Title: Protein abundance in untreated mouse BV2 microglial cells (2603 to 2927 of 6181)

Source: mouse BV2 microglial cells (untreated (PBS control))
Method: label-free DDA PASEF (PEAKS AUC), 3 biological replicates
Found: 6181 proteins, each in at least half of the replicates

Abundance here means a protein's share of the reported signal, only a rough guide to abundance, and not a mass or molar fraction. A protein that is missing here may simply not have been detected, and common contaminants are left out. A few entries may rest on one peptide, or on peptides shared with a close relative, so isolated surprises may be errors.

Bromodomain-containing protein 4 (Brd4) — 53 ppm
Protein IWS1 homolog (Iws1) — 53 ppm
Annexin A11 (Anxa11) — 53 ppm
Leucine-rich repeat and WD repeat-containing protein 1 (LRWD1) — 53 ppm
Chromosome transmission fidelity protein 18 homolog (Chtf18) — 53 ppm
Lysosomal-trafficking regulator (Lyst) — 53 ppm
Synaptosomal-associated protein 47 (Snap47) — 53 ppm
Transducin beta-like protein 2 (Tbl2) — 53 ppm
Large ribosomal subunit protein mL50 (Mrpl50) — 53 ppm
MMS19 nucleotide excision repair protein homolog (Mms19) — 53 ppm
Cytochrome c oxidase copper chaperone (Cox17) — 53 ppm
Glucose-6-phosphate exchanger SLC37A2 (Slc37a2) — 53 ppm
ATP-dependent RNA helicase DDX25 (Ddx25) — 53 ppm
Paxillin (Pxn) — 53 ppm
Methylosome protein WDR77 (Wdr77) — 53 ppm
Sec1 family domain-containing protein 1 (Scfd1) — 53 ppm
Glycogen synthase kinase-3 alpha (Gsk3a) — 53 ppm
Protein arginine N-methyltransferase 7 (Prmt7) — 53 ppm
dCTP pyrophosphatase 1 (Dctpp1) — 53 ppm
Proline-rich AKT1 substrate 1 (Akt1s1) — 53 ppm
Large ribosomal subunit protein uL15m (Mrpl15) — 52 ppm
Protein piccolo (Pclo) — 52 ppm
Histone-lysine N-methyltransferase EHMT1 (Ehmt1) — 52 ppm
Gamma-soluble NSF attachment protein (Napg) — 52 ppm
Rho GTPase-activating protein 30 (Arhgap30) — 52 ppm
RNA polymerase II-associated factor 1 homolog (Paf1) — 52 ppm
E3 ubiquitin-protein ligase UBR1 (Ubr1) — 52 ppm
mRNA-decapping enzyme 1A (Dcp1a) — 52 ppm
Mitochondrial intermediate peptidase (Mipep) — 52 ppm
Probable ATP-dependent RNA helicase DDX41 (Ddx41) — 52 ppm
Plakophilin-4 (Pkp4) — 52 ppm
Pre-mRNA-splicing regulator WTAP (Wtap) — 52 ppm
Rho GTPase-activating protein 17 (Arhgap17) — 52 ppm
DNA polymerase delta catalytic subunit (Pold1) — 52 ppm
Cytoskeleton-associated protein 2 (Ckap2) — 52 ppm
Vacuolar protein sorting-associated protein 28 homolog (Vps28) — 52 ppm
Ubiquitin carboxyl-terminal hydrolase MINDY-2 (Mindy2) — 52 ppm
Large ribosomal subunit protein uL24m (Mrpl24) — 52 ppm
E3 SUMO-protein ligase NSE2 (Nsmce2) — 52 ppm
ATP5IF1 — 52 ppm
Protein ecdysoneless homolog (Ecd) — 52 ppm
Set1/Ash2 histone methyltransferase complex subunit ASH2 (Ash2l) — 52 ppm
Lysosome-associated membrane glycoprotein 2 (Lamp2) — 51 ppm
E3 ubiquitin-protein ligase RNF25 (Rnf25) — 51 ppm
Serine/threonine-protein kinase PAK 1 (Pak1) — 51 ppm
Abl interactor 1 (Abi1) — 51 ppm
DNA-directed RNA polymerases I and III subunit RPAC2 (Polr1d) — 51 ppm
D-aminoacyl-tRNA deacylase 2 (Dtd2) — 51 ppm
Prpf4b — 51 ppm
General transcription factor 3C polypeptide 5 (Gtf3c5) — 51 ppm
Neurochondrin (Ncdn) — 51 ppm
Erlin-1 (Erlin1) — 51 ppm
RNA-binding protein 47 (Rbm47) — 51 ppm
Glycerophosphodiester phosphodiesterase 1 (Gde1) — 51 ppm
Serum paraoxonase/lactonase 3 (Pon3) — 51 ppm
Acyl-coenzyme A thioesterase 10, mitochondrial (Acot10) — 51 ppm
Focal adhesion kinase 1 (Ptk2) — 51 ppm
Cytohesin-4 (Cyth4) — 51 ppm
Allergin-1 (Milr1) — 51 ppm
Golgin subfamily A member 3 (Golga3) — 51 ppm
Ankyrin repeat domain-containing protein 27 (Ankrd27) — 51 ppm
Anaphase-promoting complex subunit 1 (Anapc1) — 51 ppm
Cullin-2 (Cul2) — 51 ppm
Microtubule-associated tumor suppressor candidate 2 homolog (Mtus2) — 51 ppm
Catenin alpha-1 (Ctnna1) — 51 ppm
RNA-binding protein 27 (Rbm27) — 51 ppm
Glia maturation factor beta (Gmfb) — 51 ppm
StAR-related lipid transfer protein 7, mitochondrial (Stard7) — 51 ppm
Tubulin-folding cofactor B (Tbcb) — 51 ppm
Arf-GAP with coiled-coil, ANK repeat and PH domain-containing protein 2 (Acap2) — 51 ppm
DNA polymerase alpha catalytic subunit (Pola1) — 51 ppm
StAR-related lipid transfer protein 9 (Stard9) — 51 ppm
Guanylate kinase (Guk1) — 50 ppm
Protein FAM210A (Fam210a) — 50 ppm
Synaptosomal-associated protein 29 (Snap29) — 50 ppm
Dolichyl-diphosphooligosaccharide--protein glycosyltransferase subunit MAGT1 (Magt1) — 50 ppm
Borealin (Cdca8) — 50 ppm
Transcription elongation factor SPT4-A (Supt4h1a) — 50 ppm
ER membrane protein complex subunit 3 (Emc3) — 50 ppm
Kinetochore protein Spc25 (Spc25) — 50 ppm
ADP-ribosylation factor-binding protein GGA3 (Gga3) — 50 ppm
ATP-binding cassette sub-family F member 3 (Abcf3) — 50 ppm
Interferon regulatory factor 3 (Irf3) — 50 ppm
7-dehydrocholesterol reductase (Dhcr7) — 50 ppm
GDP-fucose protein O-fucosyltransferase 1 (Pofut1) — 50 ppm
Coatomer subunit gamma-2 (Copg2) — 50 ppm
Cytochrome c oxidase assembly factor 7 (Coa7) — 50 ppm
Protein TASOR (Tasor) — 50 ppm
Tricarboxylate transport protein, mitochondrial (Slc25a1) — 50 ppm
Coiled-coil domain-containing protein 25 (Ccdc25) — 50 ppm
Carnosine N-methyltransferase (Carnmt1) — 50 ppm
Complex I assembly factor TIMMDC1, mitochondrial (Timmdc1) — 50 ppm
Histone chaperone ASF1A (Asf1a) — 50 ppm
NADH dehydrogenase [ubiquinone] 1 alpha subcomplex assembly factor 2 (Ndufaf2) — 50 ppm
Biorientation of chromosomes in cell division protein 1-like 1 (Bod1l) — 50 ppm
Mannosyl-oligosaccharide 1,2-alpha-mannosidase IB (Man1a2) — 50 ppm
FMR1-interacting protein NUFIP1 (Nufip1) — 50 ppm
ORM1-like protein 1 (Ormdl1) — 50 ppm
Lilrb4 — 50 ppm
NADH dehydrogenase [ubiquinone] 1 alpha subcomplex subunit 12 (Ndufa12) — 49 ppm
Anaphase-promoting complex subunit 2 (Anapc2) — 49 ppm
Protein PIMREG (Pimreg) — 49 ppm
Integrator complex assembly factor WDR73 (Wdr73) — 49 ppm
Dynactin subunit 4 (Dctn4) — 49 ppm
NADH dehydrogenase [ubiquinone] 1 beta subcomplex subunit 5, mitochondrial (Ndufb5) — 49 ppm
Catenin delta-2 (Ctnnd2) — 49 ppm
SR-related and CTD-associated factor 8 (Scaf8) — 49 ppm
CDK2-associated and cullin domain-containing protein 1 (Cacul1) — 49 ppm
Transcriptional regulator QRICH1 (Qrich1) — 49 ppm
PAX3- and PAX7-binding protein 1 (Paxbp1) — 49 ppm
Nucleolus and neural progenitor protein (Nepro) — 49 ppm
EARP and GARP complex-interacting protein 1 (Eipr1) — 49 ppm
Flotillin-1 (Flot1) — 49 ppm
HAUS augmin-like complex subunit 4 (Haus4) — 49 ppm
Rho GTPase-activating protein 5 (Arhgap5) — 49 ppm
Sperm-associated antigen 5 (Spag5) — 49 ppm
Murinoglobulin-2 (Mug2) — 49 ppm
CD166 antigen (Alcam) — 49 ppm
Phosphatidylinositol 3,4,5-trisphosphate 5-phosphatase 2 (Inppl1) — 49 ppm
Zinc finger protein 609 (Znf609) — 49 ppm
Phosphatidylinositol 4-kinase alpha (Pi4ka) — 49 ppm
Phosphomannomutase 1 (Pmm1) — 49 ppm
Small ubiquitin-related modifier 3 (Sumo3) — 49 ppm
Core histone macro-H2A.2 (Macroh2a2) — 49 ppm
Golgi to ER traffic protein 4 homolog (Get4) — 49 ppm
Terminal uridylyltransferase 4 (Tut4) — 49 ppm
DNA (cytosine-5)-methyltransferase 3A (Dnmt3a) — 49 ppm
Nucleoporin p58/p45 (Nup58) — 49 ppm
Paladin (Pald1) — 48 ppm
Histone-lysine N-methyltransferase SETD1B (Setd1b) — 48 ppm
Cux1 — 48 ppm
Ras-related protein Rab-8B (Rab8b) — 48 ppm
Aladin (Aaas) — 48 ppm
Ragulator complex protein LAMTOR3 (Lamtor3) — 48 ppm
Lysine-specific demethylase 2A (Kdm2a) — 48 ppm
Thioredoxin domain-containing protein 9 (Txndc9) — 48 ppm
Periphilin-1 (Pphln1) — 48 ppm
Cyclin-T1 (Ccnt1) — 48 ppm
Ribosomal RNA small subunit methyltransferase NEP1 (Emg1) — 48 ppm
Protein LTV1 homolog (Ltv1) — 48 ppm
Receptor-interacting serine/threonine-protein kinase 1 (Ripk1) — 48 ppm
Kinesin-like protein KIFC1 (Kifc1) — 48 ppm
Poly(ADP-ribose) glycohydrolase (Parg) — 48 ppm
Zinc finger protein 330 (Znf330) — 48 ppm
NADH dehydrogenase [ubiquinone] iron-sulfur protein 6, mitochondrial (Ndufs6) — 48 ppm
Nucleobindin-2 (Nucb2) — 48 ppm
ATP-binding cassette sub-family D member 3 (Abcd3) — 48 ppm
Protein mono-ADP-ribosyltransferase PARP9 (Parp9) — 47 ppm
CWF19-like protein 1 (Cwf19l1) — 47 ppm
Protein Wiz (Wiz) — 47 ppm
Small ribosomal subunit protein mS31 (Mrps31) — 47 ppm
Conserved oligomeric Golgi complex subunit 4 (Cog4) — 47 ppm
Target of Myb1 membrane trafficking protein (Tom1) — 47 ppm
Histone H2A type 2-C (H2ac20) — 47 ppm
Large ribosomal subunit protein uL11m (Mrpl11) — 47 ppm
E3 ubiquitin-protein ligase CBL (Cbl) — 47 ppm
Protein phosphatase methylesterase 1 (Ppme1) — 47 ppm
Large ribosomal subunit protein uL29m (Mrpl47) — 47 ppm
Protein NipSnap homolog 1 (Nipsnap1) — 47 ppm
Large ribosomal subunit protein mL49 (Mrpl49) — 47 ppm
Chromodomain Y-like protein 2 (Cdyl2) — 47 ppm
AP-2 complex subunit alpha-1 (Ap2a1) — 47 ppm
Guanylate-binding protein 4 (Gbp4) — 47 ppm
EKC/KEOPS complex subunit Lage3 (Lage3) — 47 ppm
Neuron-specific calcium-binding protein hippocalcin (Hpca) — 47 ppm
CLIP-associating protein 2 (Clasp2) — 47 ppm
Cytosolic iron-sulfur assembly component 2B (Ciao2b) — 47 ppm
MICOS complex subunit MIC13 (Micos13) — 47 ppm
SWI/SNF-related matrix-associated actin-dependent regulator of chromatin subfamily D member 1 (Smarcd1) — 47 ppm
Protein regulator of cytokinesis 1 (Prc1) — 47 ppm
Metalloreductase STEAP3 (Steap3) — 47 ppm
Mitochondrial amidoxime reducing component 2 (Mtarc2) — 47 ppm
Chromosome alignment-maintaining phosphoprotein 1 (Champ1) — 47 ppm
Prostaglandin reductase 1 (Ptgr1) — 47 ppm
26S proteasome non-ATPase regulatory subunit 4 (Psmd4) — 47 ppm
N-alpha-acetyltransferase 16, NatA auxiliary subunit (Naa16) — 47 ppm
Egl nine homolog 1 (Egln1) — 47 ppm
THO complex subunit 7 homolog (Thoc7) — 47 ppm
ATP-binding cassette sub-family B member 10, mitochondrial (Abcb10) — 46 ppm
EEF1A lysine methyltransferase 1 (Eef1akmt1) — 46 ppm
Protein MAK16 homolog (Mak16) — 46 ppm
Sodium-coupled neutral amino acid symporter 1 (Slc38a1) — 46 ppm
Triple functional domain protein (Trio) — 46 ppm
Cell adhesion molecule 1 (Cadm1) — 46 ppm
Enoyl-CoA delta isomerase 2 (Eci2) — 46 ppm
OTU domain-containing protein 7A (Otud7a) — 46 ppm
Large ribosomal subunit protein mL64 (Gadd45gip1) — 46 ppm
NADH dehydrogenase [ubiquinone] 1 beta subcomplex subunit 8, mitochondrial (Ndufb8) — 46 ppm
Protein virilizer homolog (Virma) — 46 ppm
Probable JmjC domain-containing histone demethylation protein 2C (Jmjd1c) — 46 ppm
DnaJ homolog subfamily B member 6 (Dnajb6) — 46 ppm
C-terminal-binding protein 2 (Ctbp2) — 46 ppm
Mitochondrial Rho GTPase 1 (Rhot1) — 46 ppm
Ubiquitin carboxyl-terminal hydrolase 48 (Usp48) — 46 ppm
Tubulin beta-2B chain (Tubb2b) — 46 ppm
Oxysterol-binding protein-related protein 11 (Osbpl11) — 46 ppm
Alpha-centractin (Actr1a) — 46 ppm
MAP/microtubule affinity-regulating kinase 3 (Mark3) — 46 ppm
Beta-hexosaminidase subunit alpha (Hexa) — 46 ppm
Afadin (Afdn) — 46 ppm
Perilipin-2 (Plin2) — 46 ppm
Tapasin (Tapbp) — 46 ppm
Mitochondrial chaperone BCS1 (Bcs1l) — 45 ppm
Coiled-coil and C2 domain-containing protein 1B (Cc2d1b) — 45 ppm
Tetratricopeptide repeat protein 33 (Ttc33) — 45 ppm
Major facilitator superfamily domain-containing protein 10 (Mfsd10) — 45 ppm
Ankyrin repeat and SOCS box protein 6 (Asb6) — 45 ppm
Synapse-associated protein 1 (Syap1) — 45 ppm
Serine/threonine-protein kinase mTOR (Mtor) — 45 ppm
Translation machinery-associated protein 16 (Tma16) — 45 ppm
Ran-binding protein 10 (Ranbp10) — 45 ppm
Vacuolar protein sorting-associated protein 16 homolog (Vps16) — 45 ppm
Methyltransferase-like 26 (Mettl26) — 45 ppm
Interferon-stimulated 20 kDa exonuclease-like 2 (Isg20l2) — 45 ppm
Dolichyl-diphosphooligosaccharide--protein glycosyltransferase subunit STT3B (Stt3b) — 45 ppm
Complement C3 (C3) — 45 ppm
SNARE-associated protein Snapin (Snapin) — 45 ppm
Myeloid differentiation primary response protein MyD88 (Myd88) — 45 ppm
Integrin beta-2 (Itgb2) — 45 ppm
Beta-centractin (Actr1b) — 45 ppm
Swi5-dependent recombination DNA repair protein 1 homolog (Sfr1) — 45 ppm
Beta-1,4-galactosyltransferase 6 (B4galt6) — 45 ppm
MAP7 domain-containing protein 1 (Map7d1) — 45 ppm
Prefoldin subunit 2 (Pfdn2) — 45 ppm
LIM domain-containing protein 1 (Limd1) — 45 ppm
Surfeit locus protein 6 (Surf6) — 45 ppm
Protein LSM14 homolog B (Lsm14b) — 44 ppm
Sodium-dependent phosphate transporter 1 (Slc20a1) — 44 ppm
Putative E3 ubiquitin-protein ligase UBR7 (Ubr7) — 44 ppm
Ras-related protein Rab-5C (Rab5c) — 44 ppm
CDKN2A-interacting protein (Cdkn2aip) — 44 ppm
Zinc finger protein AEBP2 (Aebp2) — 44 ppm
ADP-ribosylation factor-like protein 3 (Arl3) — 44 ppm
Death-inducer obliterator 1 (Dido1) — 44 ppm
Lysosomal alpha-mannosidase (Man2b1) — 44 ppm
Leucine-rich single-pass membrane protein 1 (Lsmem1) — 44 ppm
RNA-binding protein Musashi homolog 2 (Msi2) — 44 ppm
Signal transducer and transcription activator 6 (Stat6) — 44 ppm
E3 ubiquitin-protein ligase TRIM33 (Trim33) — 44 ppm
Splicing factor 3B subunit 6 (Sf3b6) — 44 ppm
Zinc finger matrin-type protein 2 (Zmat2) — 44 ppm
Ubiquitin-conjugating enzyme E2 H (Ube2h) — 44 ppm
Interferon regulatory factor 2-binding protein 1 (Irf2bp1) — 44 ppm
Exocyst complex component 1 (Exoc1) — 44 ppm
DDB1- and CUL4-associated factor 8 (Dcaf8) — 44 ppm
Tyrosine-protein phosphatase non-receptor type 12 (Ptpn12) — 44 ppm
Autophagy-related protein 2 homolog B (Atg2b) — 44 ppm
Acyl-protein thioesterase 2 (Lypla2) — 44 ppm
Serine/threonine-protein kinase 3 (Stk3) — 44 ppm
5-aminolevulinate synthase, non-specific, mitochondrial (Alas1) — 44 ppm
E3 ubiquitin-protein ligase Topors (Topors) — 44 ppm
Integrin-linked kinase-associated serine/threonine phosphatase 2C (Ilkap) — 44 ppm
Serine/threonine-protein kinase 38 (Stk38) — 44 ppm
Protein canopy homolog 2 (Cnpy2) — 44 ppm
Protein HIRA (Hira) — 44 ppm
Coiled-coil domain-containing protein 88B (Ccdc88b) — 44 ppm
DnaJ homolog subfamily B member 12 (Dnajb12) — 44 ppm
Creatine kinase B-type (Ckb) — 44 ppm
Serine/threonine-protein kinase RIO1 (Riok1) — 44 ppm
Pogo transposable element with ZNF domain (Pogz) — 44 ppm
DNA topoisomerase 2-beta (Top2b) — 44 ppm
Nuclear cap-binding protein subunit 3 (Ncbp3) — 43 ppm
Ubiquitin-conjugating enzyme E2 R1 (Cdc34) — 43 ppm
Transcription initiation factor IIA subunit 1 (Gtf2a1) — 43 ppm
Endoplasmic reticulum mannosyl-oligosaccharide 1,2-alpha-mannosidase (Man1b1) — 43 ppm
Ras-related protein Rap-1A (Rap1a) — 43 ppm
Acid ceramidase (Asah1) — 43 ppm
FH1/FH2 domain-containing protein 1 (Fhod1) — 43 ppm
Methylsterol monooxygenase 1 (Msmo1) — 43 ppm
Protein DENND6A (Dennd6a) — 43 ppm
ATPase MORC2A (Morc2a) — 43 ppm
Alpha-1,2-mannosyltransferase ALG9 (Alg9) — 43 ppm
Deoxyhypusine synthase (Dhps) — 43 ppm
Trafficking protein particle complex subunit 12 (Trappc12) — 43 ppm
Maleylacetoacetate isomerase (Gstz1) — 43 ppm
Protein MTSS 1 (Mtss1) — 43 ppm
Transcription termination factor 2 (Ttf2) — 43 ppm
Lysine-specific demethylase 3B (Kdm3b) — 43 ppm
Neudesin (Nenf) — 43 ppm
Peptidyl-prolyl cis-trans isomerase C (Ppic) — 43 ppm
Replication protein A 14 kDa subunit (Rpa3) — 43 ppm
Exosome complex component CSL4 (Exosc1) — 43 ppm
Sodium bicarbonate cotransporter 3 (Slc4a7) — 43 ppm
Inactive hydroxysteroid dehydrogenase-like protein 1 (Hsdl1) — 43 ppm
Regulation of nuclear pre-mRNA domain-containing protein 1A (Rprd1a) — 43 ppm
Peroxisomal N(1)-acetyl-spermine/spermidine oxidase (Paox) — 43 ppm
Ras-related protein Rab-31 (Rab31) — 43 ppm
RNA demethylase ALKBH5 (Alkbh5) — 43 ppm
Elongator complex protein 2 (Elp2) — 43 ppm
Coiled-coil domain-containing protein 124 (Ccdc124) — 43 ppm
ADP-ribosylation factor 4 (Arf4) — 43 ppm
Double-strand break repair protein MRE11 (Mre11) — 43 ppm
Trinucleotide repeat-containing gene 6B protein (Tnrc6b) — 43 ppm
Syntaxin-8 (Stx8) — 43 ppm
Protein Spindly (Spdl1) — 43 ppm
REST corepressor 1 (Rcor1) — 42 ppm
AT-rich interactive domain-containing protein 2 (Arid2) — 42 ppm
ATP-dependent RNA helicase SUPV3L1, mitochondrial (Supv3l1) — 42 ppm
WD repeat-containing protein 70 (Wdr70) — 42 ppm
Protein LZIC (Lzic) — 42 ppm
Glomulin (Glmn) — 42 ppm
Presenilin-1 (Psen1) — 42 ppm
Transcriptional repressor CTCF (Ctcf) — 42 ppm
EEF1AKNMT — 42 ppm
Protein FAM114A2 (Fam114a2) — 42 ppm
Melanoma inhibitory activity protein 2 (Mia2) — 42 ppm
Zinc finger Ran-binding domain-containing protein 2 (Zranb2) — 42 ppm
Small ribosomal subunit protein mS23 (Mrps23) — 42 ppm
Mediator of RNA polymerase II transcription subunit 4 (Med4) — 42 ppm
DNA-directed RNA polymerase III subunit RPC4 (Polr3d) — 42 ppm
Transient receptor potential cation channel subfamily V member 2 (Trpv2) — 42 ppm
Vacuolar protein sorting-associated protein 53 homolog (Vps53) — 42 ppm
Caspase-1 (Casp1) — 42 ppm
Friend leukemia integration 1 transcription factor (Fli1) — 42 ppm
N-terminal Xaa-Pro-Lys N-methyltransferase 1 (Ntmt1) — 42 ppm
Death-associated protein 1 (Dap) — 42 ppm
Arfaptin-2 (Arfip2) — 42 ppm
Rac GTPase-activating protein 1 (Racgap1) — 42 ppm
Dual specificity mitogen-activated protein kinase kinase 4 (Map2k4) — 42 ppm
Fructose-2,6-bisphosphatase TIGAR (Tigar) — 42 ppm
Golgi integral membrane protein 4 (Golim4) — 42 ppm
Ribosome-releasing factor 2, mitochondrial (Gfm2) — 42 ppm
Phosphatidate cytidylyltransferase, mitochondrial (Tamm41) — 42 ppm
Gamma-enolase (Eno2) — 42 ppm
Liprin-beta-1 (Ppfibp1) — 42 ppm